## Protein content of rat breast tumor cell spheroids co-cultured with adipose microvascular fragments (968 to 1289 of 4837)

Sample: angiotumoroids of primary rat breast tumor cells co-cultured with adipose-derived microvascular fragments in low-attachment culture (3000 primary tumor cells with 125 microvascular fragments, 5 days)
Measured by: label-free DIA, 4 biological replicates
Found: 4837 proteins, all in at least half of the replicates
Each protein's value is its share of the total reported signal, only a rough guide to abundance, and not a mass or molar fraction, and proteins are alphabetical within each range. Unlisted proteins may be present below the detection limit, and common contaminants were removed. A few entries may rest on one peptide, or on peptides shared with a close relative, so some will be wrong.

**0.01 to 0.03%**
AABR07004876.1, Ubiquitin-like protein FUBI-like
AABR07026797.1, RRM domain-containing protein
Abcb6, ATP-binding cassette sub-family B member 6
Abhd11, Abhydrolase domain containing 11
Acaa1a, 3-ketoacyl-CoA thiolase A, peroxisomal
Acaa2, 3-ketoacyl-CoA thiolase, mitochondrial
Acadm, Medium-chain specific acyl-CoA dehydrogenase, mitochondrial
Aco1, Cytoplasmic aconitate hydratase
Adrm1, Proteasomal ubiquitin receptor ADRM1
Aimp1, Aminoacyl tRNA synthetase complex-interacting multifunctional protein 1
Akr7a2, Aflatoxin B1 aldehyde reductase member 2
Aldh18a1, Delta-1-pyrroline-5-carboxylate synthase
Aldh7a1, Alpha-aminoadipic semialdehyde dehydrogenase
Ano6, Anoctamin
Ap2a2, AP-2 complex subunit alpha-2
Ap2m1, AP-2 complex subunit mu
Ap2s1, AP-2 complex subunit sigma
Apeh, Acylamino-acid-releasing enzyme
Apex1, DNA repair nuclease/redox regulator APEX1
Arf6, ADP-ribosylation factor 6
Arhgap1, Rho GTPase activating protein 1
Arhgef40, Rho guanine nucleotide exchange factor 40
Arl3, ADP-ribosylation factor-like protein 3
Arl8a, ADP-ribosylation factor like GTPase 8A
Armcx3, Armadillo repeat-containing X-linked protein 3
Asl, Argininosuccinate lyase
Atp11a, Phospholipid-transporting ATPase
Atp6v0a1, V-type proton ATPase 116 kDa subunit a 1
Atp6v0c, V-type proton ATPase 16 kDa proteolipid subunit c
Atp6v1d, V-type proton ATPase subunit D
Atp6v1f, V-type proton ATPase subunit F
Atp6v1g1, V-type proton ATPase subunit G
Auh, Methylglutaconyl-CoA hydratase, mitochondrial
Bag6, Large proline-rich protein BAG6
Bola2, BolA family member 2, pseudogene 1
Btf3l4, Transcription factor BTF3
Bub3, BUB3 mitotic checkpoint protein
C4b, Complement C4B (Chido blood group)
Ca3, Carbonic anhydrase 3
Cacybp, Calcyclin-binding protein
Cald1, Non-muscle caldesmon
Carhsp1, Calcium-regulated heat stable protein 1
Cast, Calpastatin
Cavin1, Caveolae-associated protein 1
Ccdc22, Coiled-coil domain-containing protein 22
Ccdc47, PAT complex subunit CCDC47
Cdc37, Hsp90 co-chaperone Cdc37
Cdh13, Cadherin 13
Cdipt, CDP-diacylglycerol--inositol 3-phosphatidyltransferase
Cept1, Choline/ethanolaminephosphotransferase 1
Cers2, Ceramide synthase 2
Ces1d, Carboxylesterase 1D
Cfl2, Cofilin 2
Chmp5, Charged multivesicular body protein 5
Chp1, Calcineurin B homologous protein 1
Ciapin1, Anamorsin
Cnn3, Calponin-3
Coa3, Cytochrome c oxidase assembly factor 3
Colgalt1, Collagen beta(1-O)galactosyltransferase 1
Cope, Coatomer subunit epsilon
Cops3, COP9 signalosome complex subunit 3
Cr1l, Complement component receptor 1-like protein
Creld2, Protein disulfide isomerase Creld2
Crip1, Cysteine-rich protein 1
Crk, Adapter molecule crk
Csde1, Cold shock domain-containing protein E1
Ctbs, Di-N-acetylchitobiase
Ctnna1, Catenin alpha 1
Dbt, Dihydrolipoamide acetyltransferase component of pyruvate dehydrogenase complex
Dctn1, Dynactin subunit 1
Dctn2, Dynactin subunit 2
Ddx1, ATP-dependent RNA helicase DDX1
Dnaja1, DnaJ homolog subfamily A member 1
Dnaja2, DnaJ homolog subfamily A member 2
Dnajc10, DnaJ homolog subfamily C member 10
Dnajc5, DnaJ homolog subfamily C member 5
Dnm1, Dynamin-1
Dpm3, Dolichol-phosphate mannosyltransferase subunit 3
Dsp, Desmoplakin
Dync1li1, Cytoplasmic dynein 1 light intermediate chain 1
Dynlrb1, Dynein light chain roadblock-type 1
Ech1, Delta(3,5)-Delta(2,4)-dienoyl-CoA isomerase, mitochondrial
Ehd2, EH domain-containing protein 2
Eif1-ps8, Predicted pseudogene 5471
Eif3c, Eukaryotic translation initiation factor 3 subunit C
Eif3d, Eukaryotic translation initiation factor 3 subunit D
Eif3e, Eukaryotic translation initiation factor 3 subunit E
Eif3g, Eukaryotic translation initiation factor 3 subunit G
Eif3m, Eukaryotic translation initiation factor 3 subunit M
Eif4ebp1, Eukaryotic translation initiation factor 4E-binding protein 1
Eif5, Eukaryotic translation initiation factor 5
Emc7, ER membrane protein complex subunit 7
Eml2, Echinoderm microtubule-associated protein-like 2
ENSRNOG00000065146, 60S ribosomal protein L13a
ENSRNOG00000065195, AHNAK nucleoprotein
ENSRNOG00000067007, UBC core domain-containing protein
ENSRNOG00000067246, RRM domain-containing protein
ENSRNOG00000068574, T-complex protein 1 subunit eta
ENSRNOG00000069655, Glyceraldehyde 3-phosphate dehydrogenase NAD(P) binding domain-containing protein
Ero1a, ERO1-like protein alpha
Erp44, Endoplasmic reticulum protein 44
Etf1, Eukaryotic peptide chain release factor subunit 1
Faf2, FAS-associated factor 2
Fam136a, Protein FAM136A
Farsa, Phenylalanine--tRNA ligase alpha subunit
Fis1, Mitochondrial fission 1 protein
Fkbp10, peptidylprolyl isomerase
Flii, FLII, actin remodeling protein
Fth1, Ferritin heavy chain
Fubp1, Far upstream element-binding protein 1
Fundc2, FUN14 domain containing 2
Fxr1, RNA-binding protein FXR1
Galk1, Galactokinase 1
Galm, Galactose mutarotase
Gars1, Glycine--tRNA ligase
Gbe1, 1,4-alpha-glucan branching enzyme
Gclc, Glutamate--cysteine ligase catalytic subunit
Gcsh, Glycine cleavage system H protein, mitochondrial
Get3, ATPase Get3
Ghitm, Growth hormone-inducible transmembrane protein
Glb1, Beta-galactosidase
Glipr2, GLI pathogenesis-related 2
Glrx, Glutaredoxin-1
Gnai3, Guanine nucleotide-binding protein G(i) subunit alpha-3
Gorasp2, Golgi reassembly-stacking protein 2
Gosr2, Golgi SNAP receptor complex member 2
Gpx4, Phospholipid hydroperoxide glutathione peroxidase
Gpx7, Glutathione peroxidase
Gstm2, Glutathione S-transferase Mu 2
Gstm4, Glutathione S-transferase Mu 4
Gsto1, Glutathione S-transferase omega-1
Gyg1, Glycogenin-1
Gys1, Glycogen [starch] synthase, muscle
Hadh, Hydroxyacyl-coenzyme A dehydrogenase, mitochondrial
Hdlbp, Vigilin
Hexa, Beta-hexosaminidase subunit alpha
Hibadh, 3-hydroxyisobutyrate dehydrogenase, mitochondrial
Hmgb2, High mobility group protein B2
Hnrnpf, Heterogeneous nuclear ribonucleoprotein F
Hsd17b11, Estradiol 17-beta-dehydrogenase 11
Hsd17b4, Peroxisomal multifunctional enzyme type 2
Htra1, Serine protease HTRA1
Iah1, Isoamyl acetate-hydrolyzing esterase 1 homolog
Iars1, isoleucine--tRNA ligase
Iars2, isoleucine--tRNA ligase
Impdh2, Inosine-5'-monophosphate dehydrogenase 2
Ist1, IST1 homolog
Itgav, Integrin subunit alpha V
Ivd, Isovaleryl-CoA dehydrogenase, mitochondrial
Kars1, Lysine--tRNA ligase
Khsrp, Far upstream element-binding protein 2
Lamb1, Laminin subunit beta 1
Lamtor1, Ragulator complex protein LAMTOR1
Lamtor5, Ragulator complex protein LAMTOR5
Letm1, Mitochondrial proton/calcium exchanger protein
LOC100360573, 40S ribosomal protein S12
LOC108348617, Protein transport protein Sec61 subunit gamma
Lpp, Lipoma-preferred partner homolog
Lrpprc, Leucine-rich PPR motif-containing protein, mitochondrial
Lxn, Latexin
Lypla2, Acyl-protein thioesterase 2
M6pr, Cation-dependent mannose-6-phosphate receptor
Maoa, Amine oxidase [flavin-containing] A
Map1b, Microtubule-associated protein 1B
Map1lc3b, Microtubule-associated protein 1 light chain 3 beta
Mapk15, Mitogen-activated protein kinase 15
Mapk3, Mitogen-activated protein kinase 3
Mat2b, Methionine adenosyltransferase 2 subunit beta
Mbnl2, Muscleblind-like protein 2
Mcfd2, Multiple coagulation factor deficiency protein 2 homolog
Mcu, Calcium uniporter protein
Mfge8, Lactadherin
Micos13, MICOS complex subunit MIC13
Mlec, Malectin
Mtap, S-methyl-5'-thioadenosine phosphorylase
Mthfd1l, formate--tetrahydrofolate ligase
Myg1, MYG1 exonuclease
Myo1b, Unconventional myosin-Ib
Naa50, N(alpha)-acetyltransferase 50, NatE catalytic subunit
Naga, Alpha-N-acetylgalactosaminidase
Napa, Alpha-soluble NSF attachment protein
Nedd4, E3 ubiquitin-protein ligase NEDD4
Nedd8, Ubiquitin-like protein NEDD8
Nfkb2, Nuclear factor kappa B subunit 2
Nherf1, Na(+)/H(+) exchange regulatory cofactor NHE-RF1
Nipsnap1, Nipsnap homolog 1
Nipsnap2, Glioblastoma amplified sequence
Nlrx1, NLR family member X1
Nmt1, Glycylpeptide N-tetradecanoyltransferase 1
Npc1, NPC intracellular cholesterol transporter 1
Nploc4, Nuclear protein localization protein 4 homolog
Nradd, Death domain-containing membrane protein NRADD
Nras, GTPase NRas
Nsdhl, Sterol-4-alpha-carboxylate 3-dehydrogenase, decarboxylating
Nsf, Vesicle-fusing ATPase
Nt5c, 5', 3'-nucleotidase, cytosolic
Nucks1, Nuclear ubiquitous casein and cyclin-dependent kinase substrate 1
Nudc, Nuclear migration protein nudC
Opa1, Dynamin-like GTPase OPA1, mitochondrial
P56571, ES1 protein homolog, mitochondrial
Pabpc4, Polyadenylate-binding protein
Pak2, Serine/threonine-protein kinase PAK 2
Parp3, Poly (ADP-ribose) polymerase family, member 3
Pcna, Proliferating cell nuclear antigen
Pdcd5, Programmed cell death 5
Pdcd6ip, Programmed cell death 6-interacting protein
Pdk3, Protein-serine/threonine kinase
Pea15, Astrocytic phosphoprotein PEA-15
Pfdn1, Prefoldin subunit 1
Pfdn6, Prefoldin subunit 6
Pfkp, ATP-dependent 6-phosphofructokinase, platelet type
Pgls, 6-phosphogluconolactonase
Pir, Pirin
Pitrm1, Pitrilysin metalloproteinase 1
Pld3, 5'-3' exonuclease PLD3
Pon2, Serum paraoxonase/arylesterase 2
Ppm1a, Protein phosphatase 1A
Ppm1g, Protein phosphatase 1G
Ppme1, Protein phosphatase methylesterase 1
Ppp2r2a, Serine/threonine-protein phosphatase 2A 55 kDa regulatory subunit B alpha isoform
Ppp6r3, Protein phosphatase 6, regulatory subunit 3
Prkacb, cAMP-dependent protein kinase catalytic subunit beta
Prkar1a, cAMP-dependent protein kinase type I-alpha regulatory subunit
Prkar2a, cAMP-dependent protein kinase type II-alpha regulatory subunit
Prrc1, Protein PRRC1
Psmd12, Proteasome (Prosome, macropain) 26S subunit, non-ATPase, 12
Psmd3, Proteasome 26S subunit, non-ATPase 3
Ptdss2, Phosphatidylserine synthase 2
Ptgr1, Prostaglandin reductase 1
Pycr2, Pyrroline-5-carboxylate reductase 2
Pycr3, Pyrroline-5-carboxylate reductase 3
Rab8a, Ras-related protein Rab-8A
Rab8b, Ras-related protein Rab-8B
Ralb, Ras-related protein Ral-B
Rangap1, RAN GTPase activating protein 1
Rap2c, Ras-related protein Rap-2
Rbbp7, Histone-binding protein RBBP7
Rbm3, RNA-binding protein 3
Rbm8a, RNA-binding protein 8A
Rbp1, Retinol-binding protein 1
Rcn3, Reticulocalbin-3
Renbp, N-acylglucosamine 2-epimerase
RGD1560617, Nucleosome assembly protein 1 like 6
Rhog, Ras homolog family member G
Rnaset2, Ribonuclease T2
Rtraf, RNA transcription, translation and transport factor protein
Ruvbl1, RuvB-like 1
Samm50, Sorting and assembly machinery component 50 homolog
Scamp1, Secretory carrier-associated membrane protein 1
Sccpdh, Saccharopine dehydrogenase-like oxidoreductase
Sec23a, Protein transport protein SEC23
Sephs1, selenide, water dikinase
Septin11, Septin-11
Septin7, Septin-7
Serping1, Plasma protease C1 inhibitor
Sf3a1, Splicing factor 3a, subunit 1
Sgpl1, Sphingosine-1-phosphate lyase 1
Skp1, S-phase kinase-associated protein 1
Slc15a4, Solute carrier family 15 member 4
Slc33a1, Acetyl-coenzyme A transporter 1
Slc39a7, Zinc transporter SLC39A7
Slc4a7, Sodium bicarbonate cotransporter 3
Snrpb/Snrpn, Small nuclear ribonucleoprotein-associated protein B
Snx1, Sorting nexin-1
Snx12, PX domain-containing protein
Snx2, Sorting nexin-2
Snx5, Sorting nexin-5
Snx6, Sorting nexin
Snx9, Sorting nexin 9
Spcs1, Signal peptidase complex subunit 1
Spp1, Osteopontin
Spp2, Secreted phosphoprotein 24
Sppl2a, Signal peptide peptidase-like 2A
Sri, Sorcin
Srprb, Signal recognition particle receptor subunit beta
Strap, Serine-threonine kinase receptor-associated protein
Sub1, Activated RNA polymerase II transcriptional coactivator p15
Swap70, Switching B-cell complex subunit SWAP70
Tap1, Antigen peptide transporter 1
Tapbp, TAP binding protein
Tecr, Very-long-chain enoyl-CoA reductase
Tfrc, Transferrin receptor protein 1
Tgm2, Protein-glutamine gamma-glutamyltransferase 2
Thbd, Thrombomodulin
Thop1, Thimet oligopeptidase
Timm8b, Mitochondrial import inner membrane translocase subunit Tim8 B
Tm9sf4, Transmembrane 9 superfamily member 4
Tmed4, Transmembrane p24 trafficking protein 4
Tmem167a, Protein kish
Tmem33, Transmembrane protein 33
Tmem43, Transmembrane protein 43
Tnpo1, Transportin 1
Tomm22, Mitochondrial import receptor subunit TOM22 homolog
Tomm40, Mitochondrial import receptor subunit TOM40 homolog
Tomm70, Mitochondrial import receptor subunit TOM70
Tpd52, Tumor protein D52
Tpp2, Tripeptidyl-peptidase 2
Trappc3, Trafficking protein particle complex subunit 3
Trim28, Transcription intermediary factor 1-beta
Trim56, RING-type E3 ubiquitin transferase
Tsn, Translin
Tspan8, Tetraspanin
Ttll12, Tubulin tyrosine ligase like 12
Tubb2a, Tubulin beta-2A chain
Tut7, RNA uridylyltransferase
Txn2, Thioredoxin, mitochondrial
Uba2, SUMO-activating enzyme subunit 2
Uba5, Ubiquitin-like modifier-activating enzyme 5
Ubac2, UBA domain containing 2
Ube2k, E2 ubiquitin-conjugating enzyme
Ubxn1, UBX domain-containing protein 1
Ufc1, Ubiquitin-fold modifier-conjugating enzyme 1
Ufd1, Ubiquitin recognition factor in ER-associated degradation protein 1
Ugp2, UTP--glucose-1-phosphate uridylyltransferase
Usp47, Ubiquitin carboxyl-terminal hydrolase 47
Vamp3, Vesicle-associated membrane protein 3
Vma21, Vacuolar ATPase assembly integral membrane protein VMA21
Vnn1, Vanin 1
Vps4b, vesicle-fusing ATPase
Vwa5a, von Willebrand factor A domain-containing protein 5A
Xdh, Xanthine dehydrogenase/oxidase
Xpnpep1, Xaa-Pro aminopeptidase 1